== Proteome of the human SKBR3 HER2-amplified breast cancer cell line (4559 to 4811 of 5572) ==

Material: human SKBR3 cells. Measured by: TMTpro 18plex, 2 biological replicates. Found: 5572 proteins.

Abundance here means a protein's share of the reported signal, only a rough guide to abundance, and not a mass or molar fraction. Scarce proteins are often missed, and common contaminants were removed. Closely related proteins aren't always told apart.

gene	protein_id	name	amount (ppm)
TCEAL5	Q5H9L2	Transcription elongation factor A protein-like 5	35
ESRP1	Q6NXG1	Epithelial splicing regulatory protein 1	35
COQ5	Q5HYK3	2-methoxy-6-polyprenyl-1,4-benzoquinol methylase, mitochondrial	35
LAMB2	P55268	Laminin subunit beta-2	35
MTRR	Q9UBK8	Methionine synthase reductase	35
KIAA2013	Q8IYS2	Uncharacterized protein KIAA2013	35
INTS2	Q9H0H0	Integrator complex subunit 2	35
ICAM1	P05362	Intercellular adhesion molecule 1	35
MPG	P29372	DNA-3-methyladenine glycosylase	35
RNF25	Q96BH1	E3 ubiquitin-protein ligase RNF25	35
FBH1	Q8NFZ0	F-box DNA helicase 1	35
MFF	Q9GZY8	Mitochondrial fission factor	35
RB1CC1	Q8TDY2	RB1-inducible coiled-coil protein 1	35
GDAP2	Q9NXN4	Ganglioside-induced differentiation-associated protein 2	35
ZWILCH	Q9H900	Protein zwilch homolog	35
NIT1	Q86X76	Deaminated glutathione amidase	35
ALG13	Q9NP73	UDP-N-acetylglucosamine transferase subunit ALG13	35
AFAP1	Q8N556	Actin filament-associated protein 1	35
IAH1	Q2TAA2	Isoamyl acetate-hydrolyzing esterase 1 homolog	35
XDH	P47989	Xanthine dehydrogenase/oxidase	35
COMMD8	Q9NX08	COMM domain-containing protein 8	35
HS2ST1	Q7LGA3	Heparan sulfate 2-O-sulfotransferase 1	35
RAB29	O14966	Ras-related protein Rab-7L1	34
RPL29	P47914	Large ribosomal subunit protein eL29	34
MED21	Q13503	Mediator of RNA polymerase II transcription subunit 21	34
RPS6KA4	O75676	Ribosomal protein S6 kinase alpha-4	34
SRCIN1	Q9C0H9	SRC kinase signaling inhibitor 1	34
NDUFS6	O75380	NADH dehydrogenase [ubiquinone] iron-sulfur protein 6, mitochondrial	34
NHP2	Q9NX24	H/ACA ribonucleoprotein complex subunit 2	34
TSPYL5	Q86VY4	Testis-specific Y-encoded-like protein 5	34
TIGAR	Q9NQ88	Fructose-2,6-bisphosphatase TIGAR	34
RPS27	P42677	Small ribosomal subunit protein eS27	34
DCAF8	Q5TAQ9	DDB1- and CUL4-associated factor 8	34
PRPF40B	Q6NWY9	Pre-mRNA-processing factor 40 homolog B	34
PYHIN1	Q6K0P9	Pyrin and HIN domain-containing protein 1	34
ZFYVE16	Q7Z3T8	Zinc finger FYVE domain-containing protein 16	34
SAMD1	Q6SPF0	Sterile alpha motif domain-containing protein 1	34
GNPDA2	Q8TDQ7	Glucosamine-6-phosphate deaminase 2	34
ZNRD2	O60232	Protein ZNRD2	34
GLCCI1	Q86VQ1	Glucocorticoid-induced transcript 1 protein	34
LSM6	P62312	U6 snRNA-associated Sm-like protein LSm6	34
STAP2	Q9UGK3	Signal-transducing adaptor protein 2	34
ADD1	P35611	Alpha-adducin	34
CDCA5	Q96FF9	Sororin	34
FLYWCH2	Q96CP2	FLYWCH family member 2	34
TGFB1I1	O43294	Transforming growth factor beta-1-induced transcript 1 protein	34
OGFOD3	Q6PK18	2-oxoglutarate and iron-dependent oxygenase domain-containing protein 3	34
MTCL1	Q9Y4B5	Microtubule cross-linking factor 1	34
RNASEL	Q05823	2-5A-dependent ribonuclease	34
BSDC1	Q9NW68	BSD domain-containing protein 1	34
SMYD3	Q9H7B4	Histone-lysine N-methyltransferase SMYD3	34
MED29	Q9NX70	Mediator of RNA polymerase II transcription subunit 29	34
SEPTIN5	Q99719	Septin-5	34
PTPN3	P26045	Tyrosine-protein phosphatase non-receptor type 3	34
ANKRD50	Q9ULJ7	Ankyrin repeat domain-containing protein 50	34
FKBP9	O95302	Peptidyl-prolyl cis-trans isomerase FKBP9	34
SAR1B	Q9Y6B6	Small COPII coat GTPase SAR1B	34
TRAPPC12	Q8WVT3	Trafficking protein particle complex subunit 12	34
TAF9	Q16594	Transcription initiation factor TFIID subunit 9	34
NUDT12	Q9BQG2	NAD-capped RNA hydrolase NUDT12	34
MPHOSPH8	Q99549	M-phase phosphoprotein 8	34
STEAP4	Q687X5	Metalloreductase STEAP4	34
RAP2C	Q9Y3L5	Ras-related protein Rap-2c	34
CTIF	O43310	CBP80/20-dependent translation initiation factor	34
MED25	Q71SY5	Mediator of RNA polymerase II transcription subunit 25	34
PPP2R5C	Q13362	Serine/threonine-protein phosphatase 2A 56 kDa regulatory subunit gamma isoform	34
MGAT2	Q10469	Alpha-1,6-mannosyl-glycoprotein 2-beta-N-acetylglucosaminyltransferase	34
NSUN6	Q8TEA1	tRNA (cytosine(72)-C(5))-methyltransferase NSUN6	34
SIX2	Q9NPC8	Homeobox protein SIX2	34
BABAM1	Q9NWV8	BRISC and BRCA1-A complex member 1	34
MTO1	Q9Y2Z2	5-taurinomethyluridine-[tRNA] synthase subunit MTO1, mitochondrial	34
MBOAT2	Q6ZWT7	Membrane-bound glycerophospholipid O-acyltransferase 2	34
KHNYN	O15037	Protein KHNYN	34
UBB	P0CG47	Polyubiquitin-B	34
KIFC1	Q9BW19	Kinesin-like protein KIFC1	34
ADCY3	O60266	Adenylate cyclase type 3	34
FRMD8	Q9BZ67	FERM domain-containing protein 8	34
NUDT19	A8MXV4	Acyl-coenzyme A diphosphatase NUDT19	33
CCNT1	O60563	Cyclin-T1	33
CRTC1	Q6UUV9	CREB-regulated transcription coactivator 1	33
PPM1F	P49593	Protein phosphatase 1F	33
CUL7	Q14999	Cullin-7	33
P3H1	Q32P28	Prolyl 3-hydroxylase 1	33
PGS1	Q32NB8	CDP-diacylglycerol--glycerol-3-phosphate 3-phosphatidyltransferase, mitochondrial	33
ABR	Q12979	Active breakpoint cluster region-related protein	33
ANKRD2	Q9GZV1	Ankyrin repeat domain-containing protein 2	33
MRPS12	O15235	Small ribosomal subunit protein uS12m	33
REEP3	Q6NUK4	Receptor expression-enhancing protein 3	33
CES2	O00748	Cocaine esterase	33
NAV2	Q8IVL1	Neuron navigator 2	33
DMAP1	Q9NPF5	DNA methyltransferase 1-associated protein 1	33
CHD6	Q8TD26	Chromodomain-helicase-DNA-binding protein 6	33
ZNF451	Q9Y4E5	E3 SUMO-protein ligase ZNF451	33
SMURF2	Q9HAU4	E3 ubiquitin-protein ligase SMURF2	33
PLEKHA1	Q9HB21	Pleckstrin homology domain-containing family A member 1	33
FAM177A1	Q8N128	Protein FAM177A1	33
FMNL1	O95466	Formin-like protein 1	33
GNA12	Q03113	Guanine nucleotide-binding protein subunit alpha-12	33
EP300	Q09472	Histone acetyltransferase p300	33
CLTA	P09496	Clathrin light chain A	33
BCKDHA	P12694	2-oxoisovalerate dehydrogenase subunit alpha, mitochondrial	33
H3-3A	P84243	Histone H3.3	33
DAB2IP	Q5VWQ8	Disabled homolog 2-interacting protein	33
WDR70	Q9NW82	WD repeat-containing protein 70	33
NDUFAF3	Q9BU61	NADH dehydrogenase [ubiquinone] 1 alpha subcomplex assembly factor 3	33
ATP6V1G1	O75348	V-type proton ATPase subunit G 1	33
ITSN1	Q15811	Intersectin-1	33
PKIA	P61925	cAMP-dependent protein kinase inhibitor alpha	33
HMGN3	Q15651	High mobility group nucleosome-binding domain-containing protein 3	33
RBL1	P28749	Retinoblastoma-like protein 1	33
SDR16C5	Q8N3Y7	Epidermal retinol dehydrogenase 2	33
ARHGEF28	Q8N1W1	Rho guanine nucleotide exchange factor 28	33
HSD17B7	P56937	3-keto-steroid reductase/17-beta-hydroxysteroid dehydrogenase 7	33
KCNAB2	Q13303	Voltage-gated potassium channel subunit beta-2	32
KRI1	Q8N9T8	Protein KRI1 homolog	32
CIRBP	Q14011	Cold-inducible RNA-binding protein	32
WDR37	Q9Y2I8	WD repeat-containing protein 37	32
WDCP	Q9H6R7	WD repeat and coiled-coil-containing protein	32
SP3	Q02447	Transcription factor Sp3	32
USP20	Q9Y2K6	Ubiquitin carboxyl-terminal hydrolase 20	32
FBXL8	Q96CD0	F-box/LRR-repeat protein 8	32
GBP1	P32455	Guanylate-binding protein 1	32
SLC49A4	Q96SL1	Solute carrier family 49 member 4	32
MCRIP1	C9JLW8	Mapk-regulated corepressor-interacting protein 1	32
DMAC2	Q9NW81	Distal membrane-arm assembly complex protein 2	32
AFF4	Q9UHB7	AF4/FMR2 family member 4	32
KDM6A	O15550	Lysine-specific demethylase 6A	32
MBOAT7	Q96N66	Membrane-bound acylglycerophosphatidylinositol O-acyltransferase MBOAT7	32
DCAF11	Q8TEB1	DDB1- and CUL4-associated factor 11	32
MRPS30	Q9NP92	Large ribosomal subunit protein mL65	32
DDAH2	O95865	Putative hydrolase DDAH2	32
SIRT6	Q8N6T7	NAD-dependent protein deacylase sirtuin-6	32
ARHGAP21	Q5T5U3	Rho GTPase-activating protein 21	32
CRLF3	Q8IUI8	Cytokine receptor-like factor 3	32
PTGES	O14684	Prostaglandin E synthase	32
NMRK1	Q9NWW6	Nicotinamide riboside kinase 1	32
NXN	Q6DKJ4	Nucleoredoxin	32
TDG	Q13569	G/T mismatch-specific thymine DNA glycosylase	32
ZC3H12A	Q5D1E8	Endoribonuclease ZC3H12A	32
MYL6B	P14649	Myosin light chain 6B	32
TMEM109	Q9BVC6	Voltage-gated monoatomic cation channel TMEM109	32
SPRTN	Q9H040	DNA-dependent metalloprotease SPRTN	32
NSD3	Q9BZ95	Histone-lysine N-methyltransferase NSD3	32
SPECC1	Q5M775	Cytospin-B	32
LXN	Q9BS40	Latexin	32
TMED1	Q13445	Transmembrane emp24 domain-containing protein 1	32
TUBB2A	Q13885	Tubulin beta-2A chain	32
IRF2BP2	Q7Z5L9	Interferon regulatory factor 2-binding protein 2	32
PHLDA1	Q8WV24	Pleckstrin homology-like domain family A member 1	32
STAT5B	P51692	Signal transducer and activator of transcription 5B	32
COL6A1	P12109	Collagen alpha-1(VI) chain	32
RMI1	Q9H9A7	RecQ-mediated genome instability protein 1	32
BCL7B	Q9BQE9	B-cell CLL/lymphoma 7 protein family member B	31
PCTP	Q9UKL6	Phosphatidylcholine transfer protein	31
DPH5	Q9H2P9	Diphthine methyl ester synthase	31
POLR2D	O15514	DNA-directed RNA polymerase II subunit RPB4	31
PAIP2	Q9BPZ3	Polyadenylate-binding protein-interacting protein 2	31
TGS1	Q96RS0	Trimethylguanosine synthase	31
CYHR1	Q6ZMK1	Cysteine and histidine-rich protein 1	31
NBEAL1	Q6ZS30	Neurobeachin-like protein 1	31
ZHX1	Q9UKY1	Zinc fingers and homeoboxes protein 1	31
TP53BP2	Q13625	Apoptosis-stimulating of p53 protein 2	31
ARAP3	Q8WWN8	Arf-GAP with Rho-GAP domain, ANK repeat and PH domain-containing protein 3	31
SNX13	Q9Y5W8	Sorting nexin-13	31
NUDT16	Q96DE0	U8 snoRNA-decapping enzyme	31
ZFHX3	Q15911	Zinc finger homeobox protein 3	31
MLXIP	Q9HAP2	MLX-interacting protein	31
LSM3	P62310	U6 snRNA-associated Sm-like protein LSm3	31
GRHL2	Q6ISB3	Grainyhead-like protein 2 homolog	31
ATL2	Q8NHH9	Atlastin-2	31
DNPH1	O43598	5-hydroxymethyl-dUMP N-hydrolase	31
FNDC3A	Q9Y2H6	Fibronectin type-III domain-containing protein 3A	31
MRPS18A	Q9NVS2	Large ribosomal subunit protein mL66	31
GTF2A1	P52655	Transcription initiation factor IIA subunit 1	31
CHTF8	P0CG13	Chromosome transmission fidelity protein 8 homolog	31
TENT4A	Q5XG87	Terminal nucleotidyltransferase 4A	31
RECQL5	O94762	ATP-dependent DNA helicase Q5	31
TOR1A	O14656	Torsin-1A	31
CDC42EP1	Q00587	Cdc42 effector protein 1	31
FANCA	O15360	Fanconi anemia group A protein	31
SNTB1	Q13884	Beta-1-syntrophin	31
RIN1	Q13671	Ras and Rab interactor 1	31
ISYNA1	Q9NPH2	Inositol-3-phosphate synthase 1	31
AGO1	Q9UL18	Protein argonaute-1	31
GNPAT	O15228	Dihydroxyacetone phosphate acyltransferase	31
ATG101	Q9BSB4	Autophagy-related protein 101	31
EXOG	Q9Y2C4	Nuclease EXOG, mitochondrial	31
EPN1	Q9Y6I3	Epsin-1	31
CCDC97	Q96F63	Coiled-coil domain-containing protein 97	31
CLP1	Q92989	Polyribonucleotide 5'-hydroxyl-kinase Clp1	31
BCR	P11274	Breakpoint cluster region protein	31
ZNF618	Q5T7W0	Zinc finger protein 618	31
HPS5	Q9UPZ3	BLOC-2 complex member HPS5	31
LRCH3	Q96II8	DISP complex protein LRCH3	31
SLC20A1	Q8WUM9	Sodium-dependent phosphate transporter 1	31
TRIM11	Q96F44	E3 ubiquitin-protein ligase TRIM11	31
PUM2	Q8TB72	Pumilio homolog 2	31
PTMS	P20962	Parathymosin	31
KMT2C	Q8NEZ4	Histone-lysine N-methyltransferase 2C	30
SMAD5	Q99717	Mothers against decapentaplegic homolog 5	30
TTC38	Q5R3I4	Tetratricopeptide repeat protein 38	30
ADO	Q96SZ5	2-aminoethanethiol dioxygenase	30
PARD6A	Q9NPB6	Partitioning defective 6 homolog alpha	30
SERINC1	Q9NRX5	Serine incorporator 1	30
MED6	O75586	Mediator of RNA polymerase II transcription subunit 6	30
SYNE3	Q6ZMZ3	Nesprin-3	30
TMEM147	Q9BVK8	BOS complex subunit TMEM147	30
PHLDB1	Q86UU1	Pleckstrin homology-like domain family B member 1	30
RNF123	Q5XPI4	E3 ubiquitin-protein ligase RNF123	30
GOLGA1	Q92805	Golgin subfamily A member 1	30
APTX	Q7Z2E3	Aprataxin	30
MLLT6	P55198	Protein AF-17	30
MIS18A	Q9NYP9	Protein Mis18-alpha	30
KMT2D	O14686	Histone-lysine N-methyltransferase 2D	30
CRTAP	O75718	Cartilage-associated protein	30
NUDT3	O95989	Diphosphoinositol polyphosphate phosphohydrolase 1	30
RBM15B	Q8NDT2	Putative RNA-binding protein 15B	30
ZNF507	Q8TCN5	Zinc finger protein 507	30
MDP1	Q86V88	Magnesium-dependent phosphatase 1	30
PLGRKT	Q9HBL7	Plasminogen receptor (KT)	30
FIZ1	Q96SL8	Flt3-interacting zinc finger protein 1	30
DPAGT1	Q9H3H5	UDP-N-acetylglucosamine--dolichyl-phosphate N-acetylglucosaminephosphotransferase	30
TXNDC15	Q96J42	Thioredoxin domain-containing protein 15	30
STXBP5	Q5T5C0	Syntaxin-binding protein 5	30
ZFYVE19	Q96K21	Abscission/NoCut checkpoint regulator	30
LYRM2	Q9NU23	LYR motif-containing protein 2	30
OSBPL5	Q9H0X9	Oxysterol-binding protein-related protein 5	30
GLRX5	Q86SX6	Glutaredoxin-related protein 5, mitochondrial	30
LIN7C	Q9NUP9	Protein lin-7 homolog C	30
TOR1AIP2	Q8NFQ8	Torsin-1A-interacting protein 2	30
NR2C1	P13056	Nuclear receptor subfamily 2 group C member 1	30
PLEKHA5	Q9HAU0	Pleckstrin homology domain-containing family A member 5	30
EMC10	Q5UCC4	ER membrane protein complex subunit 10	30
CCDC174	Q6PII3	Coiled-coil domain-containing protein 174	30
FMNL2	Q96PY5	Formin-like protein 2	29
BCL10	O95999	B-cell lymphoma/leukemia 10	29
THOC6	Q86W42	THO complex subunit 6	29
SMPDL3B	Q92485	Acid sphingomyelinase-like phosphodiesterase 3b	29
ZNHIT3	Q15649	Zinc finger HIT domain-containing protein 3	29
PARP9	Q8IXQ6	Protein mono-ADP-ribosyltransferase PARP9	29
CAV2	P51636	Caveolin-2	29
CYFIP2	Q96F07	Cytoplasmic FMR1-interacting protein 2	29
ITPRIPL2	Q3MIP1	Inositol 1,4,5-trisphosphate receptor-interacting protein-like 2	29
MALT1	Q9UDY8	Mucosa-associated lymphoid tissue lymphoma translocation protein 1	29
SNX19	Q92543	Sorting nexin-19	29
RALYL	Q86SE5	RNA-binding Raly-like protein	29
LRCH1	Q9Y2L9	Leucine-rich repeat and calponin homology domain-containing protein 1	29
ZBED6	P86452	Zinc finger BED domain-containing protein 6	29
CKAP2	Q8WWK9	Cytoskeleton-associated protein 2	29
EIF1B	O60739	Eukaryotic translation initiation factor 1b	29
L2HGDH	Q9H9P8	L-2-hydroxyglutarate dehydrogenase, mitochondrial	29
RTL8C	A6ZKI3	Retrotransposon Gag-like protein 8C	29
ATAD2B	Q9ULI0	ATPase family AAA domain-containing protein 2B	29